Vinc (Vinculin), Drosophila melanogaster

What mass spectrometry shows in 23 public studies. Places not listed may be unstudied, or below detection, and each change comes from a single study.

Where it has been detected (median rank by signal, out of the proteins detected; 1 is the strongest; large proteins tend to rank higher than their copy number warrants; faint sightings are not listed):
  S2R+ cells	#30 of 4200 (1 study)
  female reproductive tract	#79 of 1700 (1 study)
  midgut	#190 of 1400 (3 studies, 160 to 270)
  S2 cells (Drosophila melanogaster with Cricket paralysis virus)	#250 of 1400 (1 study)
  preblastoderm embryo extract	#340 of 2500 (1 study)
  S2 cells	#250 of 1400 (1 study)
  head	#530 of 4600 (4 studies, 100 to 1000)
  testis	#630 of 5700 (1 study)
  flight muscle	#400 of 2200 (1 study)
  trachea	#250 of 700 (1 study)
  whole body	#540 of 3100 (3 studies, 360 to 800)
  male accessory gland	#400 of 1500 (1 study)
  prepupa	#920 of 6900 (1 study)
  larva	#970 of 5100 (2 studies, 630 to 1300)
  embryo	#680 of 1600 (1 study)

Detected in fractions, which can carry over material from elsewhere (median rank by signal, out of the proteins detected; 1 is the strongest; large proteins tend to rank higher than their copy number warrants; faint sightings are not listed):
  ovarian somatic cells, chromatin	#77 of 690 (1 study)
  L2-4 cells, cytoplasm	#320 of 3300 (1 study)
  L2-4 cells, membranes	#430 of 3900 (1 study)
  L2-4 cells, soluble nuclear extract	#610 of 3800 (1 study)
  S2 cells, lipid droplets	#670 of 4100 (1 study)
  L2-4 cells, chromatin	#690 of 3400 (1 study)

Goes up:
  P. entomophila infection (6 h) vs uninfected — dissected guts of adult male Drosophila melanogaster — 1.5x (n=5)
  P. entomophila infection (16 h) vs uninfected — dissected guts of adult male Drosophila melanogaster — 1.7x (n=5)
  P. entomophila infection (16 h) vs uninfected — dissected guts of adult female Drosophila melanogaster — 2.2x (n=5)
  salm knockdown vs wild type — indirect flight muscles of adult Drosophila melanogaster — 2.9x (n=2)

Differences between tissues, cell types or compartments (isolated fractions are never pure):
  jump muscle vs flight muscle — Drosophila melanogaster — 2.2x higher (n=2)